**CAR 22:0**

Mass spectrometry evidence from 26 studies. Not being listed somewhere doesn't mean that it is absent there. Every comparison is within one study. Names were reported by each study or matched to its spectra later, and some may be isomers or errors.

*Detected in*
• blood plasma (Mus musculus) — 4 studies
• liver (Mus musculus) — 2 studies
• blood serum (Mus musculus) — 2 studies
• skeletal muscle (Danio rerio) — 1 study
• head (Drosophila melanogaster) — 1 study
• blood serum (Homo sapiens) — 1 study
• blood serum (Homo sapiens with Plasmodium falciparum) — 1 study
• HCT116 cells (Homo sapiens) — 1 study
• intestinal lumen (Homo sapiens) — 1 study
• stool (Homo sapiens) — 1 study
• superior frontal grey matter (Homo sapiens) — 1 study
• superior frontal white matter (Homo sapiens) — 1 study
• superior parietal grey matter (Homo sapiens) — 1 study
• superior parietal white matter (Homo sapiens) — 1 study
• HT-29 spheroids (Homo sapiens) — 1 study
• blood (Homo sapiens) — 1 study
• temporal cortex (Brodmann area 38) (Homo sapiens) — 1 study
• brown adipose tissue (Mus musculus) — 1 study
• kidney (Mus musculus) — 1 study
• small intestine contents (Mus musculus) — 1 study
• ear skin (Mus musculus) — 1 study
• lung (Mus musculus) — 1 study
• liver tumor (Mus musculus) — 1 study
• cerebral cortex (Mus musculus) — 1 study
• extensor digitorum longus muscle (Mus musculus) — 1 study
• soleus muscle (Mus musculus) — 1 study
• liver (Rattus norvegicus) — 1 study
• hippocampus (Rattus norvegicus) — 1 study
• blood serum (Rattus norvegicus) — 1 study

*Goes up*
• EDTA blood plasma of 10-month-old male db/m mice; night (ZT17) vs day (ZT5) in db/m mice: 1.9× (n=3)
• blood plasma of male C57BL/6 mice; high-fat diet for 10 weeks vs chow diet, both in adult mice: 1.7× (n=10)
• serum of 6-week-old female CB-17 SCID mice; high-fat diet vs normal diet: 1.7× (n=5)
• ear skin of mice at 10 weeks of age; Spade vs wild type at 10 weeks: 2.1× (n=3)
• human HCT 116 colon carcinoma cells; outer layer of 3D spheroid vs 2D monolayer: 60× (n=4)

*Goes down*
• EDTA blood plasma of 10-month-old male db/db mice vs EDTA blood plasma of 10-month-old male db/m mice; db/db diabetic vs db/m control, both at night (ZT17): 2.6× (n=3)
• human HCT 116 colorectal cancer spheroids; cerulenin (IC50, 48 h) vs control: 3.1× (n=5)